# Rhizobium favelukesii Acetolactate synthase (ilvI)

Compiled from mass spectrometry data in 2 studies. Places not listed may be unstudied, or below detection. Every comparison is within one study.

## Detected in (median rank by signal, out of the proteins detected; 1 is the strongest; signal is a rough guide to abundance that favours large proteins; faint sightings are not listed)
* cultured cells [rank 710 of 3300 (1 study)]

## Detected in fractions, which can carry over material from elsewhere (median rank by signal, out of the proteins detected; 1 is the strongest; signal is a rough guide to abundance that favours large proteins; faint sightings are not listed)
* cultured cells, membranes [rank 120 of 2800 (1 study)]
* cultured cells, cytosol [rank 120 of 1800 (1 study)]